APOH (Uncharacterized protein), Cavia porcellus

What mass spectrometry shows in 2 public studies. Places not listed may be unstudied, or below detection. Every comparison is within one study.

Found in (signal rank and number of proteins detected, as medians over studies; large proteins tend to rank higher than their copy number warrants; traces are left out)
choroid | no. 790 of 6700 (1 study)
sclera | no. 960 of 6100 (1 study)
retina | no. 4200 of 6600 (1 study)

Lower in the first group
aortic constriction plus isoproterenol heart failure vs sham control, in left ventricle free wall of guinea pig hearts: 1.3-fold (n=4)